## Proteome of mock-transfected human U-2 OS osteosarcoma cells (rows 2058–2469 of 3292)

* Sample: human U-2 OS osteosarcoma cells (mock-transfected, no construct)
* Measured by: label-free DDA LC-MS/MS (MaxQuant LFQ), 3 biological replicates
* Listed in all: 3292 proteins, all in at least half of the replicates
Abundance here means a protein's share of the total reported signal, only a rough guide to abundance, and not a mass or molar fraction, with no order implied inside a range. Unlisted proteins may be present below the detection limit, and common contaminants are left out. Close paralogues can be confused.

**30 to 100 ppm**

| Gene name | Description |
| --- | --- |
| AAR2 | Protein AAR2 homolog |
| ABCF3 | ATP-binding cassette sub-family F member 3 |
| ACAD9 | Complex I assembly factor ACAD9, mitochondrial |
| ACOT9 | Acyl-coenzyme A thioesterase 9, mitochondrial |
| ACSL1 | Long-chain-fatty-acid--CoA ligase 1 |
| ACTR1B | Beta-centractin |
| ADAM10 | Disintegrin and metalloproteinase domain-containing protein 10 |
| AGL | Glycogen debranching enzyme |
| AGO2 | Protein argonaute-2 |
| AIP | AH receptor-interacting protein |
| AKR1C3/AKR1C1 | Aldo-keto reductase family 1 member C3 |
| ALDH16A1 | Aldehyde dehydrogenase family 16 member A1 |
| ALDH3A2 | Aldehyde dehydrogenase family 3 member A2 |
| AMIGO2 | Amphoterin-induced protein 2 |
| ANKRD17 | Ankyrin repeat domain-containing protein 17 |
| ANKRD28 | Serine/threonine-protein phosphatase 6 regulatory ankyrin repeat subunit A |
| ANLN | Anillin |
| AP1S1 | AP-1 complex subunit sigma-1A |
| APOBEC3C | DNA dC->dU-editing enzyme APOBEC-3C |
| AQR | RNA helicase aquarius |
| ARHGEF18 | Rho guanine nucleotide exchange factor 18 |
| ARID1A | AT-rich interactive domain-containing protein 1A |
| ARIH2 | E3 ubiquitin-protein ligase ARIH2 |
| ASAP1 | Arf-GAP with SH3 domain, ANK repeat and PH domain-containing protein 1 |
| ASH2L | Set1/Ash2 histone methyltransferase complex subunit ASH2 |
| ATE1 | Arginyl-tRNA--protein transferase 1 |
| ATG3 | Ubiquitin-like-conjugating enzyme ATG3 |
| BCAT2 | Branched-chain-amino-acid aminotransferase, mitochondrial |
| BMI1 | Polycomb complex protein BMI-1 |
| BOLA2 | BolA-like protein 2 |
| BPNT2 | Golgi-resident adenosine 3',5'-bisphosphate 3'-phosphatase |
| BRCC3 | Lys-63-specific deubiquitinase BRCC36 |
| BRI3BP | BRI3-binding protein |
| BYSL | Bystin |
| C8orf82 | UPF0598 protein C8orf82 |
| CASP3 | Caspase-3 |
| CCDC102A | Coiled-coil domain-containing protein 102A |
| CCDC47 | PAT complex subunit CCDC47 |
| CDC42BPB | Serine/threonine-protein kinase MRCK beta |
| CDK2 | Cyclin-dependent kinase 2 |
| CDK7 | Cyclin-dependent kinase 7 |
| CEBPZ | CCAAT/enhancer-binding protein zeta |
| CENPF | Centromere protein F |
| CFAP20 | Cilia- and flagella-associated protein 20 |
| CHAC2 | Glutathione-specific gamma-glutamylcyclotransferase 2 |
| CHERP | Calcium homeostasis endoplasmic reticulum protein |
| CHTOP | Chromatin target of PRMT1 protein |
| CIAPIN1 | Anamorsin |
| CLINT1 | Clathrin interactor 1 |
| CNOT7 | CCR4-NOT transcription complex subunit 7 |
| CNOT9 | CCR4-NOT transcription complex subunit 9 |
| COA7 | Cytochrome c oxidase assembly factor 7 |
| COASY | Bifunctional coenzyme A synthase |
| COL4A1 | Collagen alpha-1(IV) chain |
| COL5A1 | Collagen alpha-1(V) chain |
| COPS7B | COP9 signalosome complex subunit 7b |
| COQ9 | Ubiquinone biosynthesis protein COQ9, mitochondrial |
| COX5B | Cytochrome c oxidase subunit 5B, mitochondrial |
| CPPED1 | Serine/threonine-protein phosphatase CPPED1 |
| CRNKL1 | Crooked neck-like protein 1 |
| CRYZL1 | Quinone oxidoreductase-like protein 1 |
| CSK | Tyrosine-protein kinase CSK |
| CSNK1A1 | Casein kinase I isoform alpha |
| CSNK1D | Casein kinase I isoform delta |
| CTBP1 | C-terminal-binding protein 1 |
| CTCF | Transcriptional repressor CTCF |
| CTR9 | RNA polymerase-associated protein CTR9 homolog |
| CTTNBP2NL | CTTNBP2 N-terminal-like protein |
| CWF19L1 | CWF19-like protein 1 |
| CYB5A | Cytochrome b5 |
| DARS2 | Aspartate--tRNA ligase, mitochondrial |
| DBR1 | Lariat debranching enzyme |
| DCTD | Deoxycytidylate deaminase |
| DCTN2 | Dynactin subunit 2 |
| DCTN3 | Dynactin subunit 3 |
| DDX19A/DDX19B | ATP-dependent RNA helicase DDX19A |
| DDX47 | Probable ATP-dependent RNA helicase DDX47 |
| DDX50 | ATP-dependent RNA helicase DDX50 |
| DERA | Deoxyribose-phosphate aldolase |
| DFFA | DNA fragmentation factor subunit alpha |
| DHX29 | ATP-dependent RNA helicase DHX29 |
| DIAPH1 | Protein diaphanous homolog 1 |
| DIDO1 | Death-inducer obliterator 1 |
| DIMT1 | Dimethyladenosine transferase |
| DNAAF5 | Dynein axonemal assembly factor 5 |
| DNAJA3 | DnaJ homolog subfamily A member 3, mitochondrial |
| DNAJB12 | DnaJ homolog subfamily B member 12 |
| DNAJC13 | DnaJ homolog subfamily C member 13 |
| DNAJC2 | DnaJ homolog subfamily C member 2 |
| DNAJC21 | DnaJ homolog subfamily C member 21 |
| DNM1 | Dynamin-1 |
| DNM2 | Dynamin-2 |
| DPF2 | Zinc finger protein ubi-d4 |
| DPH5 | Diphthine methyl ester synthase |
| DUSP3 | Dual specificity protein phosphatase 3 |
| EFL1 | Elongation factor-like GTPase 1 |
| EIF2B2 | Translation initiation factor eIF2B subunit beta |
| ELP1 | Elongator complex protein 1 |
| ELP2 | Elongator complex protein 2 |
| ELP3 | Elongator complex protein 3 |
| EMC10 | ER membrane protein complex subunit 10 |
| EMC7 | Endoplasmic reticulum membrane protein complex subunit 7 |
| EMC8 | ER membrane protein complex subunit 8 |
| EPHB2 | Ephrin type-B receptor 2 |
| ERAP1 | Endoplasmic reticulum aminopeptidase 1 |
| ERBIN | Erbin |
| EXOSC10 | Exosome complex component 10 |
| EXOSC3 | Exosome complex component RRP40 |
| EXOSC8 | Exosome complex component RRP43 |
| FBXL18 | F-box/LRR-repeat protein 18 |
| FKBP14 | Peptidyl-prolyl cis-trans isomerase FKBP14 |
| FKBP5 | Peptidyl-prolyl cis-trans isomerase FKBP5 |
| FN1 | Fibronectin |
| FSTL1 | Follistatin-related protein 1 |
| FTL | Ferritin light chain |
| FUBP3 | Far upstream element-binding protein 3 |
| FUNDC2 | FUN14 domain-containing protein 2 |
| GABARAP/GABARAPL1 | Gamma-aminobutyric acid receptor-associated protein |
| GABARAPL2 | Gamma-aminobutyric acid receptor-associated protein-like 2 |
| GALNT7 | N-acetylgalactosaminyltransferase 7 |
| GATAD2B | Transcriptional repressor p66-beta |
| GBF1 | Golgi-specific brefeldin A-resistance guanine nucleotide exchange factor 1 |
| GEMIN4 | Gem-associated protein 4 |
| GGA1 | ADP-ribosylation factor-binding protein GGA1 |
| GINS4 | DNA replication complex GINS protein SLD5 |
| GLA | Alpha-galactosidase A |
| GLIPR2 | Golgi-associated plant pathogenesis-related protein 1 |
| GLYR1 | Cytokine-like nuclear factor N-PAC |
| GNA11 | Guanine nucleotide-binding protein subunit alpha-11 |
| GNL1 | Guanine nucleotide-binding protein-like 1 |
| GNPAT | Dihydroxyacetone phosphate acyltransferase |
| GOLGA2 | Golgin subfamily A member 2 |
| GRIPAP1 | GRIP1-associated protein 1 |
| GSK3B | Glycogen synthase kinase-3 beta |
| GSTK1 | Glutathione S-transferase kappa 1 |
| GTF3C2 | General transcription factor 3C polypeptide 2 |
| GTF3C4 | General transcription factor 3C polypeptide 4 |
| HBS1L | HBS1-like protein |
| HDHD5 | Haloacid dehalogenase-like hydrolase domain-containing 5 |
| HEXA | Beta-hexosaminidase subunit alpha |
| HEXB | Beta-hexosaminidase subunit beta |
| HMBS | Porphobilinogen deaminase |
| HMGN5 | High mobility group nucleosome-binding domain-containing protein 5 |
| HNRNPLL | Heterogeneous nuclear ribonucleoprotein L-like |
| HOOK3 | Protein Hook homolog 3 |
| HSDL2 | Hydroxysteroid dehydrogenase-like protein 2 |
| HSPA13 | Heat shock 70 kDa protein 13 |
| IDI1 | Isopentenyl-diphosphate Delta-isomerase 1 |
| IFIT5 | Interferon-induced protein with tetratricopeptide repeats 5 |
| IMPDH1 | Inosine-5'-monophosphate dehydrogenase 1 |
| INTS3 | Integrator complex subunit 3 |
| ISOC2 | Isochorismatase domain-containing protein 2 |
| ITGA2 | Integrin alpha-2 |
| JMJD6 | Bifunctional arginine demethylase and lysyl-hydroxylase JMJD6 |
| JUP | Junction plakoglobin |
| KAT7 | Histone acetyltransferase KAT7 |
| KCNAB2 | Voltage-gated potassium channel subunit beta-2 |
| KCTD15 | BTB/POZ domain-containing protein KCTD15 |
| KCTD5 | BTB/POZ domain-containing protein KCTD5 |
| KDELR1 | ER lumen protein-retaining receptor 1 |
| KHDRBS3 | KH domain-containing, RNA-binding, signal transduction-associated protein 3 |
| KIF11 | Kinesin-like protein KIF11 |
| KIFBP | KIF-binding protein |
| KNTC1 | Kinetochore-associated protein 1 |
| KPNA1 | Importin subunit alpha-5 |
| LAS1L | Ribosomal biogenesis protein LAS1L |
| LLPH | Protein LLP homolog |
| LMCD1 | LIM and cysteine-rich domains protein 1 |
| LPCAT1 | Lysophosphatidylcholine acyltransferase 1 |
| LRPAP1 | Alpha-2-macroglobulin receptor-associated protein |
| LRRC20 | Leucine-rich repeat-containing protein 20 |
| LRRC40 | Leucine-rich repeat-containing protein 40 |
| LSG1 | Large subunit GTPase 1 homolog |
| LTN1 | E3 ubiquitin-protein ligase listerin |
| LUC7L | Putative RNA-binding protein Luc7-like 1 |
| LYAR | Cell growth-regulating nucleolar protein |
| MACROH2A2 | Core histone macro-H2A.2 |
| MAD1L1 | Mitotic spindle assembly checkpoint protein MAD1 |
| MAN2B1 | Lysosomal alpha-mannosidase |
| MAOA | Amine oxidase [flavin-containing] A |
| MAPKAPK3 | MAP kinase-activated protein kinase 3 |
| MARCHF5 | E3 ubiquitin-protein ligase MARCHF5 |
| MEAK7 | MTOR-associated protein MEAK7 |
| METTL13 | eEF1A lysine and N-terminal methyltransferase |
| MFSD10 | Major facilitator superfamily domain-containing protein 10 |
| MGAT2 | Alpha-1,6-mannosyl-glycoprotein 2-beta-N-acetylglucosaminyltransferase |
| MKI67 | Proliferation marker protein Ki-67 |
| MMS19 | MMS19 nucleotide excision repair protein homolog |
| MNAT1 | CDK-activating kinase assembly factor MAT1 |
| MPRIP | Myosin phosphatase Rho-interacting protein |
| MRPL10 | Large ribosomal subunit protein uL10m |
| MRPL13 | Large ribosomal subunit protein uL13m |
| MRPL16 | Large ribosomal subunit protein uL16m |
| MRPL17 | Large ribosomal subunit protein bL17m |
| MRPL38 | Large ribosomal subunit protein mL38 |
| MRPL49 | Large ribosomal subunit protein mL49 |
| MRPL53 | Large ribosomal subunit protein mL53 |
| MRPL9 | Large ribosomal subunit protein bL9m |
| MRPS18A | Large ribosomal subunit protein mL66 |
| MRPS23 | Small ribosomal subunit protein mS23 |
| MRPS34 | Small ribosomal subunit protein mS34 |
| MRPS5 | Small ribosomal subunit protein uS5m |
| MRPS9 | Small ribosomal subunit protein uS9m |
| MSRA | Mitochondrial peptide methionine sulfoxide reductase |
| MTHFD1L | Monofunctional C1-tetrahydrofolate synthase, mitochondrial |
| MYH10 | Myosin-10 |
| MYO5A | Unconventional myosin-Va |
| NAA25 | N-alpha-acetyltransferase 25, NatB auxiliary subunit |
| NDC1 | Nucleoporin NDC1 |
| NDRG2 | Protein NDRG2 |
| NDUFA2 | NADH dehydrogenase [ubiquinone] 1 alpha subcomplex subunit 2 |
| NDUFA6 | NADH dehydrogenase [ubiquinone] 1 alpha subcomplex subunit 6 |
| NDUFAF2 | NADH dehydrogenase [ubiquinone] 1 alpha subcomplex assembly factor 2 |
| NDUFB4 | NADH dehydrogenase [ubiquinone] 1 beta subcomplex subunit 4 |
| NDUFS7 | NADH dehydrogenase [ubiquinone] iron-sulfur protein 7, mitochondrial |
| NDUFS8 | NADH dehydrogenase [ubiquinone] iron-sulfur protein 8, mitochondrial |
| NECAP1 | Adaptin ear-binding coat-associated protein 1 |
| NELFB | Negative elongation factor B |
| NENF | Neudesin |
| NF1 | Neurofibromin |
| NF2 | Merlin |
| NFKB2 | Nuclear factor NF-kappa-B p100 subunit |
| NFS1 | Cysteine desulfurase |
| NIBAN2 | Protein Niban 2 |
| NIPSNAP3A | Protein NipSnap homolog 3A |
| NIT1 | Deaminated glutathione amidase |
| NLE1 | Notchless protein homolog 1 |
| NMD3 | 60S ribosomal export protein NMD3 |
| NOC3L | Nucleolar complex protein 3 homolog |
| NOC4L | Nucleolar complex protein 4 homolog |
| NT5DC2 | 5'-nucleotidase domain-containing protein 2 |
| NUDT16L1 | Tudor-interacting repair regulator protein |
| NUP107 | Nuclear pore complex protein Nup107 |
| OGA | Protein O-GlcNAcase |
| OGFOD1 | Prolyl 3-hydroxylase OGFOD1 |
| OSBPL10 | Oxysterol-binding protein-related protein 10 |
| PAF1 | RNA polymerase II-associated factor 1 homolog |
| PAK4 | Serine/threonine-protein kinase PAK 4 |
| PANX1 | Pannexin-1 |
| PAPSS2 | Bifunctional 3'-phosphoadenosine 5'-phosphosulfate synthase 2 |
| PDAP1 | 28 kDa heat- and acid-stable phosphoprotein |
| PDCD5 | Programmed cell death protein 5 |
| PDE12 | 2',5'-phosphodiesterase 12 |
| PDGFRB | Platelet-derived growth factor receptor beta |
| PDIA5 | Protein disulfide-isomerase A5 |
| PDLIM2 | PDZ and LIM domain protein 2 |
| PDRG1 | p53 and DNA damage-regulated protein 1 |
| PDZD11 | PDZ domain-containing protein 11 |
| PELO | Protein pelota homolog |
| PELP1 | Proline-, glutamic acid- and leucine-rich protein 1 |
| PFDN4 | Prefoldin subunit 4 |
| PIGS | GPI-anchor transamidase component PIGS |
| PLCG1 | 1-phosphatidylinositol 4,5-bisphosphate phosphodiesterase gamma-1 |
| PLD3 | 5'-3' exonuclease PLD3 |
| PLGRKT | Plasminogen receptor (KT) |
| PLSCR1 | Phospholipid scramblase 1 |
| POGLUT3 | Protein O-glucosyltransferase 3 |
| POLE3 | DNA polymerase epsilon subunit 3 |
| POLR1A | DNA-directed RNA polymerase I subunit RPA1 |
| POLR2A | DNA-directed RNA polymerase II subunit RPB1 |
| POLR2G | DNA-directed RNA polymerase II subunit RPB7 |
| POMK | Protein O-mannose kinase |
| POP1 | Ribonucleases P/MRP protein subunit POP1 |
| PPIC | Peptidyl-prolyl cis-trans isomerase C |
| PPIE | Peptidyl-prolyl cis-trans isomerase E |
| PPP1R8 | Nuclear inhibitor of protein phosphatase 1 |
| PPP4R3A | Serine/threonine-protein phosphatase 4 regulatory subunit 3A |
| PPWD1 | Peptidylprolyl isomerase domain and WD repeat-containing protein 1 |
| PREPL | Prolyl endopeptidase-like |
| PRKAA1 | 5'-AMP-activated protein kinase catalytic subunit alpha-1 |
| PRKCI | Protein kinase C iota type |
| PRKRA | Interferon-inducible double-stranded RNA-dependent protein kinase activator A |
| PRPSAP1 | Phosphoribosyl pyrophosphate synthase-associated protein 1 |
| PRPSAP2 | Phosphoribosyl pyrophosphate synthase-associated protein 2 |
| PSMG3 | Proteasome assembly chaperone 3 |
| PTBP2 | Polypyrimidine tract-binding protein 2 |
| PTCD3 | Small ribosomal subunit protein mS39 |
| PTER | N-acetyltaurine hydrolase |
| PTGR2 | Prostaglandin reductase 2 |
| PTP4A2 | Protein tyrosine phosphatase type IVA 2 |
| PUS1 | Pseudouridylate synthase 1 homolog |
| PUS7 | Pseudouridylate synthase 7 homolog |
| PVR | Poliovirus receptor |
| PWP2 | Periodic tryptophan protein 2 homolog |
| PYCR2 | Pyrroline-5-carboxylate reductase 2 |
| QNG1 | Queuosine 5'-phosphate N-glycosylase/hydrolase |
| QTRT1 | Queuine tRNA-ribosyltransferase catalytic subunit 1 |
| RAB21 | Ras-related protein Rab-21 |
| RAB23 | Ras-related protein Rab-23 |
| RAB34 | Ras-related protein Rab-34 |
| RAB3GAP1 | Rab3 GTPase-activating protein catalytic subunit |
| RAB5A | Ras-related protein Rab-5A |
| RABGGTB | Geranylgeranyl transferase type-2 subunit beta |
| RAD21 | Double-strand-break repair protein rad21 homolog |
| RAI14 | Ankycorbin |
| RBM17 | Splicing factor 45 |
| RBMS1 | RNA-binding motif, single-stranded-interacting protein 1 |
| RFK | Riboflavin kinase |
| RFT1 | Man(5)GlcNAc(2)-PP-dolichol translocation protein RFT1 |
| RHOG | Rho-related GTP-binding protein RhoG |
| RIOX2 | Ribosomal oxygenase 2 |
| RPAP3 | RNA polymerase II-associated protein 3 |
| RPE | Ribulose-phosphate 3-epimerase |
| RPL22L1 | Ribosomal protein eL22-like |
| RPP40 | Ribonuclease P protein subunit p40 |
| RRP1B | Ribosomal RNA processing protein 1 homolog B |
| RWDD1 | RWD domain-containing protein 1 |
| S100A13 | Protein S100-A13 |
| SACM1L | Phosphatidylinositol-3-phosphatase SAC1 |
| SAFB2 | Scaffold attachment factor B2 |
| SAR1B | Small COPII coat GTPase SAR1B |
| SARS2 | Serine--tRNA ligase, mitochondrial |
| SCAF4 | SR-related and CTD-associated factor 4 |
| SCAF8 | SR-related and CTD-associated factor 8 |
| SCARB1 | Scavenger receptor class B member 1 |
| SCD | Stearoyl-CoA desaturase |
| SCO1 | Protein SCO1 homolog, mitochondrial |
| SCRN2 | Secernin-2 |
| SDCBP | Syntenin-1 |
| SEPTIN5 | Septin-5 |
| SERPINB8 | Serpin B8 |
| SH3KBP1 | SH3 domain-containing kinase-binding protein 1 |
| SIN3A | Paired amphipathic helix protein Sin3a |
| SIRPA | Tyrosine-protein phosphatase non-receptor type substrate 1 |
| SLC25A11 | Mitochondrial 2-oxoglutarate/malate carrier protein |
| SLC25A12 | Electrogenic aspartate/glutamate antiporter SLC25A12, mitochondrial |
| SLC30A7 | Zinc transporter 7 |
| SLC4A1AP | Kanadaptin |
| SLK | STE20-like serine/threonine-protein kinase |
| SLTM | SAFB-like transcription modulator |
| SMARCD2 | SWI/SNF-related matrix-associated actin-dependent regulator of chromatin subfamily D member 2 |
| SMN1 | Survival motor neuron protein |
| SNW1 | SNW domain-containing protein 1 |
| SNX17 | Sorting nexin-17 |
| SNX5 | Sorting nexin-5 |
| SPG21 | Maspardin |
| SPIN1 | Spindlin-1 |
| SPTLC1 | Serine palmitoyltransferase 1 |
| SRC | Proto-oncogene tyrosine-protein kinase Src |
| SRSF10 | Serine/arginine-rich splicing factor 10 |
| SRSF11 | Serine/arginine-rich splicing factor 11 |
| SSR3 | Translocon-associated protein subunit gamma |
| STRN3 | Striatin-3 |
| STRN4 | Striatin-4 |
| STUB1 | E3 ubiquitin-protein ligase CHIP |
| STX12 | Syntaxin-12 |
| SURF6 | Surfeit locus protein 6 |
| SWAP70 | Switch-associated protein 70 |
| SYNE2 | Nesprin-2 |
| SYNGR2 | Synaptogyrin-2 |
| SYNJ2BP | Synaptojanin-2-binding protein |
| TAX1BP3 | Tax1-binding protein 3 |
| TBC1D13 | TBC1 domain family member 13 |
| TBCC | Tubulin-specific chaperone C |
| TBL2 | Transducin beta-like protein 2 |
| TCOF1 | Treacle protein |
| TFCP2 | Alpha-globin transcription factor CP2 |
| THOC5 | THO complex subunit 5 |
| THUMPD1 | THUMP domain-containing protein 1 |
| TIA1 | Cytotoxic granule associated RNA binding protein TIA1 |
| TIMM23 | Mitochondrial import inner membrane translocase subunit Tim23 |
| TJP2 | Tight junction protein 2 |
| TLE3 | Transducin-like enhancer protein 3 |
| TM9SF4 | Transmembrane 9 superfamily member 4 |
| TMBIM6 | Bax inhibitor 1 |
| TMED1 | Transmembrane emp24 domain-containing protein 1 |
| TMEM126A | Transmembrane protein 126A |
| TMEM165 | Putative divalent cation/proton antiporter TMEM165 |
| TMEM205 | Transmembrane protein 205 |
| TMEM30A | Cell cycle control protein 50A |
| TMEM50A | Transmembrane protein 50A |
| TMX2 | Thioredoxin-related transmembrane protein 2 |
| TP53BP1 | TP53-binding protein 1 |
| TPD52L2 | Tumor protein D54 |
| TRAM1 | Translocating chain-associated membrane protein 1 |
| TRIM21 | E3 ubiquitin-protein ligase TRIM21 |
| TRIO | Triple functional domain protein |
| TRMT1 | tRNA (guanine(26)-N(2))-dimethyltransferase |
| TRMT6 | tRNA (adenine(58)-N(1))-methyltransferase non-catalytic subunit TRM6 |
| TRMT61A | tRNA (adenine(58)-N(1))-methyltransferase catalytic subunit TRMT61A |
| TTYH3 | Protein tweety homolog 3 |
| TUBB2B/TUBB2A | Tubulin beta-2B chain |
| TXNDC15 | Thioredoxin domain-containing protein 15 |
| TXNRD2 | Thioredoxin reductase 2, mitochondrial |
| UBE2A | Ubiquitin-conjugating enzyme E2 A |
| UBE2H | Ubiquitin-conjugating enzyme E2 H |
| UBE2T | Ubiquitin-conjugating enzyme E2 T |
| UBQLN2 | Ubiquilin-2 |
| UBR7 | Putative E3 ubiquitin-protein ligase UBR7 |
| USP24 | Ubiquitin carboxyl-terminal hydrolase 24 |
| USP3 | Ubiquitin carboxyl-terminal hydrolase 3 |
| UTP15 | U3 small nucleolar RNA-associated protein 15 homolog |
| UTP25 | U3 small nucleolar RNA-associated protein 25 homolog |
| UTRN | Utrophin |
| VIRMA | Protein virilizer homolog |
| VPS18 | Vacuolar protein sorting-associated protein 18 homolog |
| VPS28 | Vacuolar protein sorting-associated protein 28 homolog |
| VPS4A | Vacuolar protein sorting-associated protein 4A |
| WDHD1 | WD repeat and HMG-box DNA-binding protein 1 |
| WDR26 | WD repeat-containing protein 26 |
| WDR3 | WD repeat-containing protein 3 |
| WDR33 | pre-mRNA 3' end processing protein WDR33 |
| WDR55 | WD repeat-containing protein 55 |
| WDR70 | WD repeat-containing protein 70 |
| WDR75 | WD repeat-containing protein 75 |
| XPO7 | Exportin-7 |
| XRCC1 | DNA repair protein XRCC1 |
| YTHDC1 | YTH domain-containing protein 1 |
| ZC3HAV1 | Zinc finger CCCH-type antiviral protein 1 |
| ZC3HAV1L | Zinc finger CCCH-type antiviral protein 1-like |
| ZFPL1 | Zinc finger protein-like 1 |
| ZNF638 | Zinc finger protein 638 |